**NWD2 – NACHT and WD repeat domain-containing protein 2 in Homo sapiens**

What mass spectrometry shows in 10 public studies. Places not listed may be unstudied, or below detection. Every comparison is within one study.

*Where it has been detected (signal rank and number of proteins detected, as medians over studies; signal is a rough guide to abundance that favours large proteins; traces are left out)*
• heart left ventricle | rank 1300 of 2500 (1 study)
• prefrontal cortex | rank 2900 of 8500 (1 study)
• temporal cortex | rank 2900 of 5300 (1 study)
• white matter | rank 4600 of 6900 (1 study)
• medulloblastoma | rank 5500 of 8200 (1 study)
• medulloblastoma tumor | rank 5500 of 8300 (1 study)

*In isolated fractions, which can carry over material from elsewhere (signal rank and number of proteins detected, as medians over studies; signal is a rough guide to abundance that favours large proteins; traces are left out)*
• iPSC-derived motor neurons, synaptosomes | rank 630 of 3300 (1 study)
• angular gyrus, sarkosyl-insoluble fraction | rank 1800 of 7500 (1 study)

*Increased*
• human KOLF2.1J iPSCs differentiated into neurons in culture | day 14 of neuronal differentiation vs undifferentiated iPSCs | quantified only in day 14 (n=5)
• human KOLF2.1J iPSCs differentiated into neurons in culture | day 21 of neuronal differentiation vs undifferentiated iPSCs | quantified only in day 21 (n=5)

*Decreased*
• laser-microdissected grey matter of temporal cortex from human post-mortem brain | semantic dementia vs non-demented controls | 2.1x (n=22)
• post-mortem middle temporal lobe grey matter from human donors | early-onset Alzheimer's disease vs age-matched cognitively unimpaired younger controls | 1.5x (n=11)

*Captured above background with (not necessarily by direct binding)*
• streptavidin pull-downs of biotinylated proteins from CD9-knockout human A549 lung epithelial cells | CD9-TurboID vs cytosolic TurboID, 60 min biotin | quantified only in CD9 uninfected 60 min (n=3)